TG 12:0_16:0_16:1

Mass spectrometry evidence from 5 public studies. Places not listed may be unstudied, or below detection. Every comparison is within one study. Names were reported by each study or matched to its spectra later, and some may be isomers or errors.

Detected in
- head (Drosophila melanogaster) [1 study]
- HEK293 cells (Homo sapiens) [1 study]
- blood plasma (Homo sapiens) [1 study]
- kidney (Mus musculus) [1 study]
- skeletal muscle (Mus musculus) [1 study]
- testis (Mus musculus) [1 study]
- blood serum (Mus musculus) [1 study]

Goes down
- human MiaPaCa-2 pancreatic cancer cells; mFOLFIRINOX for 24 h vs vehicle: 3.2× (n=3)